== RPS28A – Small ribosomal subunit protein eS28z/eS28y in Arabidopsis thaliana [Q9SR73] ==

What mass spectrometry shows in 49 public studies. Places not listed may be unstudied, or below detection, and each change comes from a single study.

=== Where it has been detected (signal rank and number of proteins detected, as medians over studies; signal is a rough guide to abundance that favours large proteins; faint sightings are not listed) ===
• cultured cells; #13 of 3500 (3 studies, 13 to 630)
• dry seed; #120 of 2800 (1 study)
• whole plant; #210 of 4900 (3 studies, 97 to 580)
• mature pollen; #190 of 3700 (1 study)
• seed; #250 of 4600 (2 studies, 220 to 280)
• rosette; #310 of 3800 (3 studies, 160 to 690)
• root; #560 of 4800 (7 studies, 100 to 2000)
• shoot; #640 of 5200 (4 studies, 180 to 2200)
• seedling; #580 of 4000 (15 studies, middle half 470 to 900)
• cell suspension culture; #890 of 4800 (1 study)
• leaf; #820 of 3100 (5 studies, 270 to 1300)
• embryo; #790 of 1900 (1 study)

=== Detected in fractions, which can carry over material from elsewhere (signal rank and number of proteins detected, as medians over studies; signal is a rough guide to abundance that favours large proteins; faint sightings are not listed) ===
• seed, polysomes; #38 of 5300 (1 study)
• cell suspension culture, soluble fraction; #140 of 6000 (1 study)
• seed, monosomes; #170 of 6300 (1 study)
• leaf, thylakoid membranes; #120 of 2000 (1 study)
• chloroplasts; #510 of 3700 (1 study)
• root, plasma membrane; #800 of 4800 (1 study)
• leaf, membranes; #660 of 2600 (1 study)

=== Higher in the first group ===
• Arabidopsis thaliana suspension cell cultures; phosphate vs phosphate-starved: 2-fold (n=4)
• endogenous peptides extracted from leaves of 6-week-old Arabidopsis thaliana plants; top1top2 double knockout vs wild type Col-0: 1.9-fold (n=3)
• rosette leaves of 7-week-old Arabidopsis thaliana Col-0 plants grown in short days; gnat7 knockout vs wild type: 1.6-fold (n=4)
• seeds of Arabidopsis thaliana Col-0; 72 h vs 48 h after imbibition: 1.7-fold (n=3)

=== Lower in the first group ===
• seeds of Arabidopsis thaliana accession Cvi-0 vs seeds of Arabidopsis thaliana accession Col-0; Cvi-0 vs Col-0, imbibed seeds, monosomal fraction: 3.5-fold (n=3)
• seeds of Arabidopsis thaliana accession Cvi-0 vs seeds of Arabidopsis thaliana accession Col-0; Cvi-0 vs Col-0, imbibed seeds, polysomal fraction: 2.7-fold (n=3)
• 6-day-old Arabidopsis thaliana Col-0 seedlings; lincomycin vs untreated, in Col-0: 1.7-fold (n=3)

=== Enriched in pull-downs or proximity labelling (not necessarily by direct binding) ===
• oligo(dT) RNA interactome capture pull-downs from leaves of mature Arabidopsis thaliana Col-0 plants; UV crosslinked vs non-crosslinked oligo(dT) capture: quantified only in UV crosslinked (n=4)
• anti-GFP pull-downs from 7-day-old Arabidopsis thaliana seedlings expressing AP-3β-GFP vs anti-GFP pull-downs from 7-day-old Arabidopsis thaliana seedlings expressing GFP; AP-3β-GFP pull-down vs GFP alone: quantified only in AP-3β-GFP (n=2)